## Gallus gallus U2SURP, U2 snRNP associated SURP domain containing

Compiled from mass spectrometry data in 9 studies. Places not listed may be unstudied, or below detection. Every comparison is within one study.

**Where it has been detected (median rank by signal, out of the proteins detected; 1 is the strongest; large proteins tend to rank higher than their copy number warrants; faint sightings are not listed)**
liver | #600 of 5300 (1 study)
midbrain | #670 of 5800 (1 study)
bursa of Fabricius (Gallus gallus with Reticuloendotheliosis virus) | #790 of 5600 (1 study)
DT40 cells | #780 of 5100 (2 studies, 610 to 960)
chondrogenic micromass culture | #860 of 5900 (1 study)
embryonic fibroblasts | #1200 of 2300 (1 study)
brain | #2500 of 6300 (1 study)

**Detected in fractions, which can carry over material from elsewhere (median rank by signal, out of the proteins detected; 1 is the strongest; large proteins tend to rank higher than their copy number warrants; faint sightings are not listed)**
DT40 cells, chromatin | #380 of 4200 (1 study)

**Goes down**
chondrogenic micromass cultures from chicken embryonic limb bud chondroprogenitor cells; day 15 vs day 1 of chondrogenic culture: 1.9× (n=3)

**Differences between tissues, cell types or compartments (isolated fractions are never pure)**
Gallus gallus embryo cells; migrasomes (collagen) vs cell body: 2.2× lower (n=3)
Gallus gallus embryo cells; migrasomes (trypsin) vs cell body: 2.5× lower (n=2)